Os04g0601400, OSJNBa0041A02.4 protein in Oryza sativa

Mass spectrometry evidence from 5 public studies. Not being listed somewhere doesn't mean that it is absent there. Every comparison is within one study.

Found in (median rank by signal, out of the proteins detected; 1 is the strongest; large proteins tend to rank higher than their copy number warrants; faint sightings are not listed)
* seed	#1500 of 6000 (1 study)
* seedling	#1600 of 4200 (1 study)
* leaf	#4200 of 7700 (4 studies, 1500 to 4900)

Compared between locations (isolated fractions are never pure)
* seed vs leaf [Oryza sativa]: 4.7× higher (n=3)